# Protein abundance in human MIC Ewing sarcoma cells carrying an uninduced EWSR1-FLI1 shRNA [1-530 of 4775]

MIC is a Ewing sarcoma cell line that expresses the EWSR1-FLI1 fusion transcription factor. The cells carry a doxycycline-inducible shRNA targeting the fusion. This sample was cultured without doxycycline, so it reflects cells in which the fusion is still expressed.

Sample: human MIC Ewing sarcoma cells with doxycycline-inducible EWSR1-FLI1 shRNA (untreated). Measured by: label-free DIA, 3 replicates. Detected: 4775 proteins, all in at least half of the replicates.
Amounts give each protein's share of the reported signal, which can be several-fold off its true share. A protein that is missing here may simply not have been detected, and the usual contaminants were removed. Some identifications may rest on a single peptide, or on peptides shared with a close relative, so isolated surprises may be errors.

| Gene | Amount (%) |
| --- | --- |
| GAPDH | 2.4 |
| H4C1 | 2 |
| ENO1 | 1.3 |
| HSPA8 | 1.1 |
| HSPD1 | 1.1 |
| PKM | 1 |
| UBA1 | 0.87 |
| ACTBL2 | 0.87 |
| EEF2 | 0.84 |
| HNRNPA2B1 | 0.84 |
| FLNA | 0.8 |
| HSP90AB1 | 0.75 |
| HSP90AA1 | 0.74 |
| DPYSL2 | 0.72 |
| PRKDC | 0.7 |
| HNRNPK | 0.61 |
| HNRNPU | 0.58 |
| LDHA | 0.53 |
| DYNC1H1 | 0.51 |
| VCP | 0.51 |
| TUBB | 0.46 |
| PGK1 | 0.43 |
| LDHB | 0.43 |
| YWHAE | 0.42 |
| CAPN1 | 0.4 |
| TPI1 | 0.4 |
| HSP90B1 | 0.4 |
| HNRNPM | 0.38 |
| NCL | 0.38 |
| CLTC | 0.38 |
| DHX9 | 0.38 |
| TRAP1 | 0.37 |
| H1-5 | 0.35 |
| CALR | 0.34 |
| CAD | 0.34 |
| NONO | 0.34 |
| XRCC5 | 0.33 |
| NPM1 | 0.33 |
| HSPA5 | 0.32 |
| FKBP4 | 0.31 |
| HNRNPL | 0.31 |
| COL1A1 | 0.31 |
| TRIM28 | 0.31 |
| XRCC6 | 0.31 |
| SMC3 | 0.3 |
| FASN | 0.29 |
| HUWE1 | 0.29 |
| CKB | 0.29 |
| GSTP1 | 0.29 |
| TKT | 0.29 |
| VIM | 0.28 |
| CCT3 | 0.28 |
| DPYSL5 | 0.28 |
| ALDOA | 0.27 |
| PTBP1 | 0.27 |
| PIK3AP1 | 0.27 |
| PHGDH | 0.27 |
| DDX21 | 0.27 |
| YBX1 | 0.27 |
| CCT8 | 0.26 |
| YWHAZ | 0.26 |
| SFPQ | 0.26 |
| ILF3 | 0.26 |
| EEF1G | 0.25 |
| FN1 | 0.24 |
| RAN | 0.24 |
| SEPTIN10 | 0.24 |
| TCP1 | 0.24 |
| TLN1 | 0.23 |
| ATP5F1B | 0.23 |
| QARS1 | 0.23 |
| PGD | 0.23 |
| PDIA6 | 0.23 |
| CCT4 | 0.22 |
| SRP68 | 0.22 |
| PPIA | 0.22 |
| MYH9 | 0.21 |
| ANXA6 | 0.21 |
| HSPA9 | 0.21 |
| AHCY | 0.21 |
| MDH2 | 0.21 |
| KPNB1 | 0.2 |
| PARP1 | 0.2 |
| ABCF1 | 0.2 |
| PRDX1 | 0.2 |
| RPSA | 0.2 |
| CCT7 | 0.19 |
| ANXA1 | 0.19 |
| CCT2 | 0.19 |
| ATIC | 0.19 |
| RPS3 | 0.19 |
| RNF213 | 0.19 |
| CCDC25 | 0.19 |
| RACK1 | 0.19 |
| GANAB | 0.18 |
| MATR3 | 0.18 |
| PDIA4 | 0.18 |
| HNRNPD | 0.17 |
| CCT5 | 0.17 |
| DNAH8 | 0.17 |
| RPS8 | 0.17 |
| PCBP2 | 0.17 |
| HSPA4 | 0.17 |
| SNRNP200 | 0.16 |
| CSE1L | 0.16 |
| KHSRP | 0.16 |
| MCM3 | 0.16 |
| HNRNPC | 0.16 |
| PCBP1 | 0.16 |
| CD2BP2 | 0.16 |
| HSPH1 | 0.16 |
| RPL4 | 0.16 |
| PDIA3 | 0.16 |
| EPB41L2 | 0.15 |
| NASP | 0.15 |
| MSN | 0.15 |
| RPL3 | 0.15 |
| PCNA | 0.15 |
| CANX | 0.15 |
| CFL1 | 0.15 |
| PRPF8 | 0.14 |
| HNRNPR | 0.14 |
| HSPA4L | 0.14 |
| MCM5 | 0.14 |
| LMNB1 | 0.14 |
| P4HB | 0.14 |
| ATP5F1A | 0.14 |
| MCM7 | 0.14 |
| ILF2 | 0.14 |
| EEF1A2 | 0.14 |
| EIF4A1 | 0.14 |
| TSFM | 0.13 |
| RPL7A | 0.13 |
| TBL3 | 0.13 |
| PRDX6 | 0.13 |
| MCM2 | 0.13 |
| RPL9 | 0.13 |
| HNRNPA3 | 0.13 |
| YWHAB | 0.13 |
| TUFM | 0.13 |
| MDH1 | 0.13 |
| MINPP1 | 0.13 |
| EEF1D | 0.13 |
| LRPPRC | 0.12 |
| POTEI | 0.12 |
| DDX5 | 0.12 |
| MTHFD1 | 0.12 |
| YWHAQ | 0.12 |
| HSPB1 | 0.12 |
| RPS2 | 0.12 |
| ARHGDIA | 0.12 |
| RPL7 | 0.12 |
| RPS3A | 0.12 |
| SPTBN1 | 0.12 |
| UBE2L3 | 0.12 |
| MAP4 | 0.12 |
| SYNCRIP | 0.12 |
| MCM4 | 0.12 |
| IQGAP1 | 0.12 |
| VDAC1 | 0.12 |
| SF3B3 | 0.12 |
| SERBP1 | 0.12 |
| GTF2I | 0.12 |
| FLNB | 0.12 |
| SF3B1 | 0.12 |
| SSB | 0.12 |
| ANXA5 | 0.12 |
| CCT6A | 0.11 |
| TUBB6 | 0.11 |
| DDX17 | 0.11 |
| GDI2 | 0.11 |
| STIP1 | 0.11 |
| GPI | 0.11 |
| CCAR2 | 0.11 |
| HNRNPH1 | 0.11 |
| FSCN1 | 0.11 |
| XPO1 | 0.11 |
| SLC12A2 | 0.11 |
| RPL6 | 0.11 |
| RPN1 | 0.11 |
| PHB2 | 0.11 |
| ACTN4 | 0.11 |
| METAP2 | 0.11 |
| COL1A2 | 0.11 |
| AP2A1 | 0.11 |
| PRDX2 | 0.11 |
| EPRS1 | 0.11 |
| SRSF1 | 0.11 |
| PPA1 | 0.1 |
| MCM6 | 0.1 |
| FUBP1 | 0.1 |
| GART | 0.1 |
| ENO2 | 0.1 |
| AARS1 | 0.1 |
| PTGES3 | 0.099 |
| VDAC2 | 0.099 |
| DBN1 | 0.098 |
| RPS4X | 0.097 |
| PAICS | 0.097 |
| HADHA | 0.097 |
| PRKCSH | 0.096 |
| SUPT16H | 0.096 |
| U2AF2 | 0.096 |
| PTMA | 0.096 |
| PPP2R1A | 0.095 |
| MAPRE1 | 0.095 |
| HSP90AB4P | 0.095 |
| RPS6 | 0.095 |
| CERT1 | 0.094 |
| ACO2 | 0.094 |
| RSBN1L | 0.094 |
| RPS15 | 0.094 |
| EIF3A | 0.094 |
| HNRNPA1 | 0.094 |
| PHB1 | 0.094 |
| MED14 | 0.094 |
| RPS14 | 0.093 |
| EXOSC3 | 0.093 |
| CAND1 | 0.092 |
| SPTAN1 | 0.092 |
| SHMT2 | 0.092 |
| IGF2BP1 | 0.091 |
| SCCPDH | 0.091 |
| PFN1 | 0.091 |
| RPS18 | 0.091 |
| RPL5 | 0.09 |
| RPL23 | 0.089 |
| TFRC | 0.089 |
| PRDX3 | 0.089 |
| SND1 | 0.088 |
| CD99 | 0.088 |
| GLG1 | 0.087 |
| RPS5 | 0.087 |
| EIF3B | 0.087 |
| PFKP | 0.087 |
| EIF4G1 | 0.087 |
| PA2G4 | 0.085 |
| EIF4A3 | 0.085 |
| CAP1 | 0.084 |
| PEBP1 | 0.084 |
| PGAM1 | 0.084 |
| RRBP1 | 0.084 |
| RANBP1 | 0.084 |
| TUBB3 | 0.083 |
| DARS1 | 0.082 |
| DHX15 | 0.082 |
| GMPS | 0.082 |
| RPL12 | 0.082 |
| IPO5 | 0.082 |
| CS | 0.081 |
| ALYREF | 0.081 |
| HMGB2 | 0.081 |
| RPS19 | 0.081 |
| USP5 | 0.08 |
| YWHAG | 0.079 |
| ACLY | 0.079 |
| RTN4 | 0.079 |
| RPS17 | 0.078 |
| CLIC4 | 0.078 |
| RPL8 | 0.078 |
| RPL18 | 0.078 |
| HNRNPA0 | 0.076 |
| DDB1 | 0.076 |
| UTP3 | 0.075 |
| RPS13 | 0.075 |
| NAP1L1 | 0.075 |
| URB1 | 0.074 |
| ALDH9A1 | 0.074 |
| RPS7 | 0.074 |
| RPL13 | 0.074 |
| ACOT7 | 0.074 |
| ACTR3 | 0.073 |
| CALM1 | 0.073 |
| PUF60 | 0.073 |
| BASP1 | 0.073 |
| HNRNPUL2 | 0.072 |
| RNGTT | 0.072 |
| FH | 0.072 |
| NUMA1 | 0.071 |
| IDH2 | 0.071 |
| ACTR2 | 0.071 |
| VCL | 0.071 |
| SSRP1 | 0.071 |
| GFPT1 | 0.071 |
| CACYBP | 0.071 |
| TRIM4 | 0.071 |
| EFTUD2 | 0.07 |
| DPYSL3 | 0.07 |
| EEF1A1 | 0.07 |
| RPL23A | 0.07 |
| VARS1 | 0.07 |
| PSMA1 | 0.07 |
| UBA2 | 0.07 |
| RUVBL2 | 0.069 |
| MYH10 | 0.069 |
| H3C1 | 0.069 |
| RPN2 | 0.068 |
| RUVBL1 | 0.068 |
| PRPF19 | 0.068 |
| PSMB4 | 0.068 |
| FUS | 0.068 |
| YWHAH | 0.068 |
| LMBRD1 | 0.067 |
| H3-3A | 0.067 |
| RPL22 | 0.067 |
| KIF5B | 0.066 |
| IARS1 | 0.066 |
| TUBA1C | 0.066 |
| UCHL1 | 0.065 |
| CTSD | 0.065 |
| RPA1 | 0.065 |
| LARS1 | 0.065 |
| CLIP2 | 0.065 |
| MAT2A | 0.065 |
| HNRNPUL1 | 0.064 |
| NUDC | 0.064 |
| PSIP1 | 0.064 |
| PSMD2 | 0.064 |
| APEX1 | 0.064 |
| MARCKSL1 | 0.064 |
| SCRIB | 0.063 |
| TNPO1 | 0.063 |
| EZR | 0.063 |
| NES | 0.063 |
| SGF29 | 0.063 |
| MAGEE1 | 0.062 |
| USP14 | 0.061 |
| RPL14 | 0.061 |
| RPS9 | 0.061 |
| VDAC3 | 0.061 |
| RPS15A | 0.061 |
| UGGT1 | 0.061 |
| SF3B2 | 0.061 |
| RNH1 | 0.061 |
| NOP56 | 0.061 |
| PSMC3 | 0.061 |
| CAPZB | 0.061 |
| RPL15 | 0.06 |
| PREX1 | 0.06 |
| LMNB2 | 0.06 |
| RPS11 | 0.06 |
| MSH6 | 0.06 |
| RPL30 | 0.059 |
| RCC2 | 0.059 |
| UAP1 | 0.059 |
| CHRD | 0.059 |
| RPL27 | 0.059 |
| SERPINH1 | 0.059 |
| KHDRBS1 | 0.059 |
| TOP1 | 0.059 |
| CSDE1 | 0.058 |
| GSTM3 | 0.058 |
| EEF1B2 | 0.057 |
| G3BP1 | 0.057 |
| RPS16 | 0.057 |
| SF3A1 | 0.057 |
| DDX39B | 0.057 |
| PPIB | 0.057 |
| SMC4 | 0.056 |
| CLIC1 | 0.056 |
| IMMT | 0.056 |
| EPB41 | 0.056 |
| GARS1 | 0.056 |
| RPL11 | 0.056 |
| UQCRC1 | 0.056 |
| HDLBP | 0.056 |
| RAB7A | 0.056 |
| GDI1 | 0.056 |
| CALU | 0.056 |
| HMGB3 | 0.055 |
| RPL27A | 0.055 |
| OLA1 | 0.055 |
| H3C15 | 0.055 |
| CTPS1 | 0.055 |
| HSD17B10 | 0.054 |
| SNRPD2 | 0.054 |
| RPS23 | 0.054 |
| IFI16 | 0.054 |
| PSMC2 | 0.054 |
| PABPC1 | 0.054 |
| RPS25 | 0.053 |
| MSH2 | 0.053 |
| RPL17 | 0.053 |
| NOP2 | 0.053 |
| FBL | 0.053 |
| HNRNPDL | 0.053 |
| HNRNPF | 0.052 |
| RPLP1 | 0.052 |
| HSP90AB2P | 0.052 |
| PSMC4 | 0.052 |
| CAPZA1 | 0.051 |
| SET | 0.051 |
| PSMD1 | 0.051 |
| XRN2 | 0.051 |
| STAU1 | 0.05 |
| TALDO1 | 0.05 |
| DDX1 | 0.05 |
| RBBP4 | 0.05 |
| GCN1 | 0.05 |
| THRAP3 | 0.05 |
| VPS13A | 0.05 |
| LMNA | 0.05 |
| CHD6 | 0.05 |
| SNRPD3 | 0.05 |
| RARS1 | 0.05 |
| HADHB | 0.049 |
| CYRIB | 0.049 |
| SUPT6H | 0.049 |
| HDGF | 0.049 |
| NOP58 | 0.049 |
| DGAT1 | 0.049 |
| UTRN | 0.049 |
| CAPRIN1 | 0.049 |
| PGLS | 0.049 |
| SAE1 | 0.048 |
| SMC1A | 0.048 |
| COPA | 0.048 |
| RPL10A | 0.048 |
| TUBB2A | 0.048 |
| IMPDH2 | 0.048 |
| PSMC6 | 0.047 |
| DDOST | 0.047 |
| HYOU1 | 0.047 |
| HNRNPH3 | 0.047 |
| NARS1 | 0.047 |
| GFM1 | 0.047 |
| WDR1 | 0.047 |
| GOT2 | 0.047 |
| PARK7 | 0.047 |
| GLO1 | 0.047 |
| PLEC | 0.047 |
| STMN1 | 0.047 |
| GTF3C4 | 0.047 |
| CBR1 | 0.046 |
| ARPC2 | 0.046 |
| LTA4H | 0.046 |
| NNT | 0.046 |
| ATP1A1 | 0.046 |
| YARS1 | 0.046 |
| TMEM63A | 0.046 |
| UBR4 | 0.046 |
| IPO7 | 0.046 |
| PDCD6IP | 0.046 |
| RPL10 | 0.046 |
| SRRT | 0.046 |
| AHSA1 | 0.046 |
| RBM14 | 0.045 |
| RTCB | 0.045 |
| SRRM2 | 0.045 |
| STRAP | 0.045 |
| OTUD6B | 0.045 |
| KARS1 | 0.045 |
| DNM1L | 0.045 |
| SEPTIN9 | 0.045 |
| TOP2A | 0.044 |
| DNAJA1 | 0.044 |
| STOML2 | 0.044 |
| SRSF3 | 0.044 |
| CYB5R3 | 0.043 |
| TPR | 0.043 |
| RPL19 | 0.043 |
| PCM1 | 0.043 |
| TARDBP | 0.043 |
| IGF2R | 0.043 |
| BUB3 | 0.042 |
| SRSF7 | 0.042 |
| TSN | 0.042 |
| MKI67 | 0.042 |
| PFKL | 0.042 |
| PSMA2 | 0.042 |
| PSMD3 | 0.042 |
| PSAT1 | 0.042 |
| PSMA6 | 0.042 |
| HP1BP3 | 0.042 |
| EIF5B | 0.042 |
| MIF | 0.042 |
| RPL18A | 0.042 |
| G6PD | 0.042 |
| TUBB4B | 0.041 |
| ATP6V1A | 0.041 |
| PDHB | 0.041 |
| EIF4H | 0.041 |
| SMCHD1 | 0.041 |
| MYBBP1A | 0.041 |
| NRDC | 0.04 |
| MARS1 | 0.04 |
| BSG | 0.04 |
| ANXA2 | 0.04 |
| RNPEP | 0.04 |
| ABCE1 | 0.04 |
| RHOT1 | 0.04 |
| RPL31 | 0.04 |
| DDX6 | 0.04 |
| PSMB1 | 0.04 |
| MTDH | 0.04 |
| EIF3D | 0.04 |
| ANP32A | 0.04 |
| DNAJB1 | 0.039 |
| SORD | 0.039 |
| MACROH2A1 | 0.039 |
| SYNE2 | 0.039 |
| DYNC1I2 | 0.039 |
| ELP3 | 0.039 |
| ANP32E | 0.039 |
| ATP2A2 | 0.039 |
| ATP6V1B2 | 0.039 |
| SNRNP70 | 0.039 |
| MARCKS | 0.039 |
| XPO7 | 0.039 |
| TMPO | 0.039 |
| ESYT1 | 0.038 |
| PPWD1 | 0.038 |
| EIF3E | 0.038 |
| CDK1 | 0.038 |
| COPB2 | 0.038 |
| RPL13A | 0.038 |
| TTLL12 | 0.038 |
| HADH | 0.038 |
| ELAVL1 | 0.038 |
| PRMT1 | 0.038 |
| RANGAP1 | 0.038 |
| IDH1 | 0.038 |
| SEPTIN7 | 0.038 |
| PFKM | 0.037 |
| TARS1 | 0.037 |
| PSMC1 | 0.037 |
| HMGB1 | 0.037 |
| CDK4 | 0.037 |
| RBM46 | 0.037 |
| LONP1 | 0.037 |

Histone H4 ranks near the top alongside glycolytic enzymes and chaperones. Creatine kinase B and dihydropyrimidinase-related protein 2 (DPYSL2) also appear high; both are typical of neural-like cells, in keeping with the neuroectodermal features of Ewing sarcoma.